Ribosomal proteins in heart polysomes of Rpl3l knockout versus wild-type mice

RPL3L is a paralog of the core large-subunit ribosomal protein RPL3 and is made mainly in heart and skeletal muscle, where it can take RPL3's place in the 60S subunit. Polysome fractions were isolated by sucrose-cushion ultracentrifugation from hearts of adult male mice lacking RPL3L, made by CRISPR deletion of exon 2, and from wild-type hearts. Ribosomal proteins were then measured by targeted mass spectrometry (multiple reaction monitoring) against heavy-isotope-labelled synthetic ribosomal protein standards.

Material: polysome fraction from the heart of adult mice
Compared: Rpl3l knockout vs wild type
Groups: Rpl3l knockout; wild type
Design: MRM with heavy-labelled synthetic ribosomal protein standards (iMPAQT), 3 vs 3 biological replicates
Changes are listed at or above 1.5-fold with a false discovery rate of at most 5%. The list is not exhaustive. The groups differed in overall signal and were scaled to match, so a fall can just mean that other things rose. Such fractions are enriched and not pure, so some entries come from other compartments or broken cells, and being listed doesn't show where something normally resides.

Of 52 proteins compared, 1 was higher and 1 lower in “Rpl3l knockout” than in “wild type”.

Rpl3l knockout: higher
60S ribosomal protein L3 isoform b (RPL3): 4.2x, 3/3 agree, q=0.05.

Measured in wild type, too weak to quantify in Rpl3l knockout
ribosomal protein L3 like (RPL3L): 3/3 replicates.

RPL3L was not detected in knockout polysomes, while the canonical paralog RPL3 rose about fourfold. This fits RPL3 filling the ribosomes that would otherwise carry RPL3L. The other ribosomal proteins measured stayed largely unchanged.